**GEMIN4 (Gem nuclear organelle associated protein 4) in Sus scrofa**

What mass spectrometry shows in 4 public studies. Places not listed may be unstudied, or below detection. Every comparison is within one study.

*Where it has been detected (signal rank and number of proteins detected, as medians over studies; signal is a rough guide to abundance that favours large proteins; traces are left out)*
anterior pituitary cells; #3500 of 6400 (1 study)
pancreatic ductal organoids; #4000 of 8300 (1 study)
liver; #3700 of 5600 (1 study)
pancreas; #4500 of 6900 (1 study)